Chlamydomonas reinhardtii (1 of 19) PTHR31251:SF1 - SQUAMOSA PROMOTER-BINDING-LIKE PROTEIN 10-RELATED (CHLRE_07g325738v5)

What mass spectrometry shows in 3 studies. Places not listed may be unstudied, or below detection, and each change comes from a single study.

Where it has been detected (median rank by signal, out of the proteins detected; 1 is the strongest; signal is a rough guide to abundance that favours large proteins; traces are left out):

cultured cells — no. 5900 of 9200 (2 studies, 4800 to 7000)

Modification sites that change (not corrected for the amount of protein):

S1660 phosphorylation (CHLRE_07g325738v5): high light for 24 h vs normal light, in Chlamydomonas reinhardtii cells grown photoautotrophically in TP medium (strains CC-124, CC-125 and CC-4375 IFT46::YFP): 2.4x higher (n=12)
S349 phosphorylation (CHLRE_07g325738v5): high light for 24 h vs normal light, in Chlamydomonas reinhardtii cells grown photoautotrophically in TP medium (strains CC-124, CC-125 and CC-4375 IFT46::YFP): 3.8x higher (n=12)
S791 phosphorylation (CHLRE_07g325738v5): high light for 24 h vs normal light, in Chlamydomonas reinhardtii cells grown photoautotrophically in TP medium (strains CC-124, CC-125 and CC-4375 IFT46::YFP): 5.7x higher (n=12)
S821 phosphorylation (CHLRE_07g325738v5): high light for 24 h vs normal light, in Chlamydomonas reinhardtii cells grown photoautotrophically in TP medium (strains CC-124, CC-125 and CC-4375 IFT46::YFP): 7.8x higher (n=12)